Interaction partners of the cardiomyopathy-linked GATAD1 S102P mutant purified from human HEK-293 cells

Serine 102 of GATAD1 is a phosphorylation site that, when phosphorylated, binds 14-3-3 proteins. Its replacement by proline (S102P) is a mutation found in dilated cardiomyopathy and removes the site. BirA-FLAG-tagged GATAD1 S102P was expressed from a tetracycline-inducible locus in Flp-In T-REx HEK-293 cells and pulled down with anti-FLAG beads. The pull-downs are compared with anti-FLAG captures from non-induced cells.

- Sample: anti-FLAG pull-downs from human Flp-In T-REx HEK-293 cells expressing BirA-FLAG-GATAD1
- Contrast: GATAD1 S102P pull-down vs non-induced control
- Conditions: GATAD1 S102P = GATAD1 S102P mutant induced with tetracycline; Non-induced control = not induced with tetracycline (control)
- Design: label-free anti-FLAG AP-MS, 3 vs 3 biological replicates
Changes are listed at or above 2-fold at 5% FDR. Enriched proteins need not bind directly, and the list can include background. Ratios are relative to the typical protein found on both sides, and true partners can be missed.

Of 1762 proteins compared, 57 were enriched.

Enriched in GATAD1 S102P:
gene,fold,same direction in
GATAD1,21x,3/3
PHF12,7.4x,3/3
HAT1,6.9x,3/3
SIN3B,6.4x,3/3
RBBP7,5.4x,3/3
C1QBP,5.4x,3/3
RPL28,5.3x,3/3
AASDHPPT,5.1x,3/3
MORF4L1,4.4x,3/3
TIMM21,3.2x,2/2
RPL34,3.2x,3/3
PREB,3.1x,3/3
RPL18,3.1x,3/3
GTF3C2,3.1x,3/3
EMSY,3.1x,3/3
CDC5L,3.1x,3/3
RPL10A,3.1x,3/3
RPL18A,3.1x,3/3
RPL15,2.9x,3/3
ZC3HAV1,2.9x,3/3
RPL14,2.9x,3/3
RPL6,2.9x,3/3
RPL30,2.8x,3/3
YME1L1,2.8x,3/3
DGKE,2.7x,2/2
CMSS1,2.7x,2/2
KRI1,2.6x,2/2
RPL8,2.6x,3/3
CHCHD2/CHCHD2P9,2.5x,3/3
RPL7,2.5x,3/3
RPL4,2.5x,3/3
MORF4L2,2.4x,3/3
LYAR,2.4x,3/3
NDUFAF4,2.3x,2/2
RPL12,2.3x,3/3
DDX47,2.3x,3/3
RPL13A/RPL13AP3,2.3x,3/3
WDR33,2.2x,3/3
USP7,2.2x,3/3
RBM14,2.2x,3/3
RPL13,2.2x,3/3
WDR6,2.1x,3/3
RRP36,2.1x,3/3
RPL27,2.1x,3/3
CDC20,2.1x,3/3
U2AF1,2.1x,3/3
RPL7A,2.1x,3/3
RMDN3,2.1x,3/3
EXD2,2.1x,3/3
UQCRQ,2.1x,3/3
RPL37A,2.1x,3/3
MAZ,2x,3/3
CWF19L2,2x,3/3
RPL31,2x,3/3
RBBP4,2x,3/3
NUSAP1,2x,3/3
ZNF593,2x,3/3

Besides the bait, co-purifying proteins include PHF12, SIN3B, MORF4L1 and EMSY, which together with GATAD1 form a SIN3B-based histone deacetylase-associated complex. HAT1 and RBBP7 are also enriched. Several ribosomal and ribosome-biogenesis proteins rise by two- to fivefold and are probably less specific.